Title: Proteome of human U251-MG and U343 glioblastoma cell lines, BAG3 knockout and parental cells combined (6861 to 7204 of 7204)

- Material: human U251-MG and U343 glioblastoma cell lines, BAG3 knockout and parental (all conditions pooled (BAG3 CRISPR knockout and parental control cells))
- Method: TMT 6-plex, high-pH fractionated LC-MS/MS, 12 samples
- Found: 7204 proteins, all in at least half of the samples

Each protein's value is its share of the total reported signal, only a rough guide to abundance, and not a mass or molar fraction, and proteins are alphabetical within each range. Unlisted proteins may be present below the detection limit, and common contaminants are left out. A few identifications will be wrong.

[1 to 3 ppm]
Alpha/beta hydrolase domain-containing protein 17B (ABHD17B); Arf-GAP with coiled-coil, ANK repeat and PH domain-containing protein 3 (ACAP3); Actin, gamma-enteric smooth muscle (ACTG2/ACTA2); Nuclear protein AMMECR1 (AMMECR1); Adenine nucleotide translocase lysine N-methyltransferase (ANTKMT); AP-5 complex subunit beta-1 (AP5B1); ADP-ribosylation factor 3 (ARF3); Rho GDP-dissociation inhibitor 2 (ARHGDIB); AT-rich interactive domain-containing protein 4A (ARID4A); Protein ARK2N (ARK2N); Ankyrin repeat and SOCS box protein 9 (ASB9); Histone-lysine N-methyltransferase ASH1L (ASH1L); Putative Polycomb group protein ASXL2 (ASXL2); Cyclic AMP-dependent transcription factor ATF-6 alpha (ATF6); Cyclic AMP-dependent transcription factor ATF-7 (ATF7); Ataxin-7-like protein 3B (ATXN7L3B); UDP-GalNAc:beta-1,3-N-acetylgalactosaminyltransferase 2 (B3GALNT2); Beta-1,4 N-acetylgalactosaminyltransferase 1 (B4GALNT1); Bcl-2 homologous antagonist/killer (BAK1).
BRCA1-associated RING domain protein 1 (BARD1); Bridge-like lipid transfer protein family member 1 (BLTP1); Bone morphogenetic protein receptor type-2 (BMPR2); Butyrophilin subfamily 3 member A2 (BTN3A2); C2 domain-containing protein 3 (C2CD3); Calcium-dependent secretion activator 1 (CADPS); Calmodulin-regulated spectrin-associated protein 3 (CAMSAP3); Caspase recruitment domain-containing protein 16 (CARD16); Caveolin-2 (CAV2); Protein CBFA2T2 (CBFA2T2); Chromobox protein homolog 2 (CBX2); Centrosomal protein CCDC61 (CCDC61); Cell division cycle-associated protein 3 (CDCA3); Cell division cycle-associated protein 7 (CDCA7); CCAAT/enhancer-binding protein delta (CEBPD); Centrosomal protein of 76 kDa (CEP76); Choline/ethanolaminephosphotransferase 1 (CEPT1); Cilia- and flagella-associated protein 418 (CFAP418); Muscarinic acetylcholine receptor M3 (CHRM3).
Metal transporter CNNM2 (CNNM2); Cytoplasmic polyadenylation element-binding protein 1 (CPEB1); Cellular retinoic acid-binding protein 2 (CRABP2); CREB-regulated transcription coactivator 3 (CRTC3); Chondroitin sulfate N-acetylgalactosaminyltransferase 2 (CSGALNACT2); CXXC-type zinc finger protein 5 (CXXC5); Cytohesin-2 (CYTH2); Doublecortin domain-containing protein 2 (DCDC2); DCN1-like protein 4 (DCUN1D4); Phospholipase DDHD1 (DDHD1); DENN domain-containing protein 4B (DENND4B); DEP domain-containing protein 1A (DEPDC1); Diacylglycerol kinase zeta (DGKZ); GTP-binding protein Di-Ras2 (DIRAS2); Protein dispatched homolog 1 (DISP1); Dixin (DIXDC1); tRNA-uridine aminocarboxypropyltransferase 1 (DTWD1); RNA/RNP complex-1-interacting phosphatase (DUSP11); Dual specificity protein phosphatase 16 (DUSP16).
Transcription factor E2F3 (E2F3); Ephrin-B3 (EFNB3); Eukaryotic translation initiation factor 4E-binding protein 1 (EIF4EBP1); Endosome-associated-trafficking regulator 1 (ENTR1); DNA excision repair protein ERCC-6 (ERCC6); Separin (ESPL1); Transcription factor ETV6 (ETV6); Protein FAM199X (FAM199X); Protein FAM53C (FAM53C); Fas-activated serine/threonine kinase (FASTK); F-box/LRR-repeat protein 12 (FBXL12); F-box/LRR-repeat protein 2 (FBXL2); F-box/WD repeat-containing protein 9 (FBXW9); IgG receptor FcRn large subunit p51 (FCGRT); Fasciculation and elongation protein zeta-2 (FEZ2); FYVE, RhoGEF and PH domain-containing protein 1 (FGD1); FHF complex subunit HOOK-interacting protein 2B (FHIP2B); Ribitol 5-phosphate transferase FKRP (FKRP); Formin-like protein 1 (FMNL1).
Fibroblast growth factor receptor substrate 2 (FRS2); GRB2-associated-binding protein 1 (GAB1); Gem-associated protein 7 (GEMIN7); GRB10-interacting GYF protein 1 (GIGYF1); Geminin (GMNN); Glutamate receptor ionotropic, delta-1 (GRID1); HUWE1-associated protein modifying stress responses 1 (HAPSTR1); Host cell factor 2 (HCFC2); Probable E3 ubiquitin-protein ligase HECTD4 (HECTD4); Transcription factor HES-1 (HES1); Heparan-alpha-glucosaminide N-acetyltransferase (HGSNAT); HIG1 domain family member 1A, mitochondrial (HIGD1A); HIG1 domain family member 2A, mitochondrial (HIGD2A); Interferon-induced transmembrane protein 2 (IFITM2); Intraflagellar transport protein 43 homolog (IFT43); Centromere protein R (ITGB3BP); Inositol-trisphosphate 3-kinase A (ITPKA); Protein Jade-1 (JADE1); Bifunctional peptidase and (3S)-lysyl hydroxylase JMJD7 (JMJD7).
Histone acetyltransferase KAT2A (KAT2A); Protein hinderin (KIAA1328); Krueppel-like factor 13 (KLF13); Histone-lysine N-methyltransferase 2B (KMT2B); Protein LBH (LBH); Low-density lipoprotein receptor-related protein 6 (LRP6); Transcription factor MafK (MAFK); Melanoma-associated antigen D4 (MAGED4); Membrane-associated guanylate kinase, WW and PDZ domain-containing protein 1 (MAGI1); Protein mago nashi homolog 2 (MAGOHB); Serine/threonine-protein kinase greatwall (MASTL); Histone-lysine N-methyltransferase MECOM (MECOM); Mediator of RNA polymerase II transcription subunit 25 (MED25); Mediator of RNA polymerase II transcription subunit 31 (MED31); Multiple epidermal growth factor-like domains protein 8 (MEGF8); Alpha-1,3-mannosyl-glycoprotein 4-beta-N-acetylglucosaminyltransferase B (MGAT4B); Mitoguardin 1 (MIGA1); ER membrane protein complex subunit 5 (MMGT1); MPN domain-containing protein (MPND).
Small ribosomal subunit protein bS18m (MRPS18C); Mdm2-binding protein (MTBP); Mitochondrial fission regulator 1 (MTFR1); Phosphatidylinositol-3,5-bisphosphate 3-phosphatase MTMR4 (MTMR4); Myosin regulatory light chain 12B (MYL12B/MYL9); Unconventional myosin-IXa (MYO9A); Deubiquitinase MYSM1 (MYSM1); N-alpha-acetyltransferase 30 (NAA30); Neuralized-like protein 4 (NEURL4); Neuroligin-3 (NLGN3); BOS complex subunit NOMO2 (NOMO2/NOMO3); RNA-binding protein Nova-1 (NOVA1); Nuclear receptor subfamily 2 group F member 6 (NR2F6); Protein N-terminal asparagine amidohydrolase (NTAN1); NTF2-related export protein 1 (NXT1); Oncostatin-M-specific receptor subunit beta (OSMR); Platelet-activating factor acetylhydrolase 2, cytoplasmic (PAFAH2); Pre-B-cell leukemia transcription factor 1 (PBX1); Protocadherin beta-9 (PCDHB9/PCDHB10).
Polycomb group RING finger protein 2 (PCGF2); Plasmanylethanolamine desaturase 1 (PEDS1); Peroxisome assembly protein 12 (PEX12); Phagosome assembly factor 1 (PHAF1); Sesquipedalian-1 (PHETA1); PH domain leucine-rich repeat-containing protein phosphatase 2 (PHLPP2); E3 SUMO-protein ligase PIAS2 (PIAS2); E3 SUMO-protein ligase PIAS4 (PIAS4); Phosphatidylinositol N-acetylglucosaminyltransferase subunit Q (PIGQ); Membrane-associated phosphatidylinositol transfer protein 2 (PITPNM2); Urokinase plasminogen activator surface receptor (PLAUR); Inactive phospholipase D5 (PLD5); Pleckstrin homology domain-containing family A member 3 (PLEKHA3); Pleckstrin homology domain-containing family A member 6 (PLEKHA6); Pleckstrin homology domain-containing family A member 8 (PLEKHA8/PLEKHA8P1); Pleckstrin homology domain-containing family H member 3 (PLEKHH3); Pleckstrin homology domain-containing family O member 2 (PLEKHO2); Podocalyxin-like protein 2 (PODXL2); DNA-directed RNA polymerase II subunit GRINL1A (POLR2M).
DNA-directed RNA polymerase III subunit RPC8 (POLR3H); Proteasome maturation protein (POMP); Ribonuclease P/MRP protein subunit POP5 (POP5); POTE ankyrin domain family member E (POTEE/POTEF); Putative beta-actin-like protein 3 (POTEKP); POU domain, class 2, transcription factor 1 (POU2F1); Serine/threonine-protein phosphatase 2A 56 kDa regulatory subunit alpha isoform (PPP2R5A); Presenilin-1 (PSEN1); Receptor-type tyrosine-protein phosphatase S (PTPRS); Pygopus homolog 2 (PYGO2); Rab11 family-interacting protein 2 (RAB11FIP2); Ras-related protein Rab-3A (RAB3A); Ras-related protein Rab-8B (RAB8B); Ras association domain-containing protein 4 (RASSF4); Roquin-2 (RC3H2); RING finger and CHY zinc finger domain-containing protein 1 (RCHY1); Transcription factor RelB (RELB); DNA-binding protein REPIN1 (REPIN1); Raftlin-2 (RFTN2).
Ral guanine nucleotide dissociation stimulator-like 1 (RGL1); Inactive rhomboid protein 2 (RHBDF2); E3 ubiquitin-protein ligase RNF13 (RNF13); E3 ubiquitin-protein ligase RNF34 (RNF34); E3 ubiquitin-protein ligase RNFT2 (RNFT2); Sal-like protein 2 (SALL2); Serpin B5 (SERPINB5); Phosphatidylcholine:ceramide cholinephosphotransferase 1 (SGMS1); E3 ubiquitin-protein ligase SHPRH (SHPRH); Spindle and kinetochore-associated protein 3 (SKA3); Histone RNA hairpin-binding protein (SLBP); Natural resistance-associated macrophage protein 2 (SLC11A2); Sodium-dependent phosphate transporter 1 (SLC20A1); Mitochondrial glutathione transporter SLC25A40 (SLC25A40); Solute carrier family 2, facilitated glucose transporter member 3 (SLC2A3/SLC2A14); Small integral membrane protein 13 (SMIM13); Sorting nexin-11 (SNX11); Sorting nexin-15 (SNX15); Son of sevenless homolog 2 (SOS2).
SPARC-like protein 1 (SPARCL1); SLIT-ROBO Rho GTPase-activating protein 3 (SRGAP3); Single-stranded DNA-binding protein 4 (SSBP4); Stromal interaction molecule 2 (STIM2); Serine/threonine-protein kinase 17B (STK17B); Stomatin-like protein 1 (STOML1); Syntaxin-10 (STX10); Surfeit locus protein 2 (SURF2); Supervillin (SVIL); Small VCP/p97-interacting protein (SVIP); Transcriptional protein SWT1 (SWT1); Transcription factor 12 (TCF12); Transcription factor 20 (TCF20); Transducin-like enhancer protein 1 (TLE1); Torsin-2A (TOR2A); Two pore channel protein 1 (TPCN1); E3 ubiquitin-protein ligase TRIM8 (TRIM8); Tau-tubulin kinase 2 (TTBK2); Ubiquitin-associated and SH3 domain-containing protein B (UBASH3B).
Ubinuclein-2 (UBN2); Uridine-cytidine kinase 1 (UCK1); Protein unc-13 homolog B (UNC13B); Putative E3 ubiquitin-protein ligase UNKL (UNKL); rRNA-processing protein UTP23 homolog (UTP23); Transcription cofactor vestigial-like protein 4 (VGLL4); Intermembrane lipid transfer protein VPS13B (VPS13B); VPS9 domain-containing protein 1 (VPS9D1); WASH complex subunit 2C (WASHC2C); Probable splicing factor YJU2B (YJU2B); Zinc finger BED domain-containing protein 4 (ZBED4); Zinc finger and BTB domain-containing protein 47 (ZBTB47); Zinc finger and BTB domain-containing protein 48 (ZBTB48); Zinc finger and BTB domain-containing protein 7B (ZBTB7B); Zinc finger CCHC domain-containing protein 7 (ZCCHC7); Zinc finger E-box-binding homeobox 2 (ZEB2); Zinc finger FYVE domain-containing protein 26 (ZFYVE26); Zinc finger matrin-type protein 3 (ZMAT3); Zinc finger protein 131 (ZNF131).
Zinc finger protein 22 (ZNF22); Zinc finger protein 250 (ZNF250); Zinc finger protein 292 (ZNF292); Zinc finger protein 350 (ZNF350); Zinc finger protein 414 (ZNF414); Zinc finger protein 777 (ZNF777).

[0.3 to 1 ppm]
BRCA1-A complex subunit Abraxas 1 (ABRAXAS1); Adenylate cyclase type 6 (ADCY6); Centrosome-associated protein ALMS1 (ALMS1); Rho GTPase-activating protein 28 (ARHGAP28); Polycomb group protein ASXL1 (ASXL1); Butyrophilin subfamily 3 member A3 (BTN3A3/BTN3A1); Calcium-dependent secretion activator 2 (CADPS2); Caspase recruitment domain-containing protein 6 (CARD6); Coiled-coil domain-containing protein 102A (CCDC102A); Coiled-coil domain-containing protein 106 (CCDC106); Coiled-coil domain-containing protein 82 (CCDC82); Coiled-coil domain-containing protein 92 (CCDC92); CCN family member 2 (CCN2); G1/S-specific cyclin-E1 (CCNE1); Centriole, cilia and spindle-associated protein (CCSAP); Cyclin-dependent kinase 17 (CDK17); CCAAT/enhancer-binding protein gamma (CEBPG); Consortin (CNST); Macrophage colony-stimulating factor 1 (CSF1); NADH-cytochrome b5 reductase 2 (CYB5R2); Doublesex- and mab-3-related transcription factor A2 (DMRTA2).
Protein DOP1A (DOP1A); Endonuclease V (ENDOV); Ephrin type-A receptor 5 (EPHA5); Ena/VASP-like protein (EVL); Extracellular serine/threonine protein kinase FAM20C (FAM20C); F-box only protein 42 (FBXO42); F-box only protein 9 (FBXO9); Fidgetin-like protein 1 (FIGNL1); Forkhead box protein J3 (FOXJ3); Glioma pathogenesis-related protein 1 (GLIPR1); Vasculin (GPBP1); Polyamine deacetylase HDAC10 (HDAC10); DNA-binding protein inhibitor ID-3 (ID3); Interleukin-17 receptor A (IL17RA); KICSTOR complex protein ITFG2 (ITFG2); Histone acetyltransferase KAT5 (KAT5); Histone acetyltransferase KAT6A (KAT6A); BTB/POZ domain-containing protein KCTD21 (KCTD21); Kelch domain-containing protein 2 (KLHDC2); Protein lin-37 homolog (LIN37); Lysophospholipid acyltransferase LPCAT4 (LPCAT4).
MAD2L1-binding protein (MAD2L1BP); Repressor of RNA polymerase III transcription MAF1 homolog (MAF1); Mitogen-activated protein kinase-binding protein 1 (MAPKBP1); tRNA N(3)-cytidine methyltransferase METTL2B (METTL2B); Mitoguardin 2 (MIGA2); Meiotic nuclear division protein 1 homolog (MND1); MSL complex subunit 3 (MSL3); Neuron navigator 2 (NAV2); Neuron navigator 3 (NAV3); Endonuclease 8-like 3 (NEIL3); Nuclear factor erythroid 2-related factor 2 (NFE2L2); Overexpressed in colon carcinoma 1 protein (OCC1); Protocadherin-1 (PCDH1); Centrosomal protein POC5 (POC5); DNA-directed RNA polymerase III subunit RPC7 (POLR3G); Protein phosphatase 1 regulatory subunit 37 (PPP1R37); Inactive tyrosine-protein kinase PRAG1 (PRAG1); Paired mesoderm homeobox protein 1 (PRRX1); Ras-specific guanine nucleotide-releasing factor RalGPS2 (RALGPS2); Retinoblastoma-like protein 2 (RBL2); Reticulophagy regulator 1 (RETREG1).
Regulator of telomere elongation helicase 1 (RTEL1); Small glutamine-rich tetratricopeptide repeat-containing protein beta (SGTB); Serine/threonine-protein kinase SIK1 (SIK1); Signal-induced proliferation-associated 1-like protein 2 (SIPA1L2); Solute carrier family 15 member 4 (SLC15A4); Sterol regulatory element-binding protein 2 (SREBF2); Protein phosphatase Slingshot homolog 2 (SSH2); Transcription factor SPT20 homolog (SUPT20H); Teneurin-3 (TENM3); Poly(A) RNA polymerase GLD2 (TENT2); Terminal nucleotidyltransferase 4A (TENT4A); Transcription factor AP-2-alpha (TFAP2A/TFAP2E/TFAP2B); Transducin-like enhancer protein 2 (TLE2); Transmembrane protein 74 (TMEM74); Tumor protein D53 (TPD52L1); Tastin (TROAP); Tetratricopeptide repeat protein 9A (TTC9); Tumor suppressor candidate 2 (TUSC2); Vezatin (VEZT); Serine/threonine-protein kinase VRK3 (VRK3); Zinc finger and BTB domain-containing protein 21 (ZBTB21).
Zinc finger protein 28 homolog (ZFP28); Zinc finger protein 93 (ZNF93); Zinc finger and SCAN domain-containing protein 5A (ZSCAN5A).

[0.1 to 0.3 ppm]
ATP-binding cassette sub-family C member 5 (ABCC5); Amyloid-beta A4 precursor protein-binding family A member 2 (APBA2); Rho GTPase-activating protein 42 (ARHGAP42); Zinc finger protein neuro-d4 (DPF1); GAS2-like protein 1 (GAS2L1); Glucocorticoid modulatory element-binding protein 2 (GMEB2); DNA helicase B (HELB); DNA mismatch repair protein Mlh3 (MLH3); Magnesium transporter NIPA1 (NIPA1); Type 2 phosphatidylinositol 4,5-bisphosphate 4-phosphatase (PIP4P2); Liprin-alpha-3 (PPFIA3).
Liprin-beta-2 (PPFIBP2); Sentrin-specific protease 7 (SENP7); SH2 domain-containing adapter protein B (SHB); Signal-induced proliferation-associated protein 1 (SIPA1); Sodium/calcium exchanger 1 (SLC8A1); Sorting nexin-16 (SNX16); Protein sprouty homolog 4 (SPRY4); Transcription factor 19 (TCF19); Teashirt homolog 3 (TSHZ3); Zinc finger protein 90 homolog (ZFP90); Zinc finger protein 280D (ZNF280D).

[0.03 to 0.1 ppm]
Nucleolar protein 4-like (NOL4L).